Chlorocebus sabaeus PSMD9 – PDZ domain-containing protein

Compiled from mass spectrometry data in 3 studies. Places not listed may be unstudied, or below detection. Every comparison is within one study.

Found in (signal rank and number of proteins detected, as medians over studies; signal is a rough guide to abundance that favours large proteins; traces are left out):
• Vero E6 cells	rank 1500 of 5100 (2 studies, 1200 to 1800)
• COS-7 cells	rank 2100 of 7900 (1 study)
• Vero E6 cells (Chlorocebus sabaeus with Severe acute respiratory syndrome coronavirus 2)	rank 1900 of 5200 (2 studies, 1700 to 2100)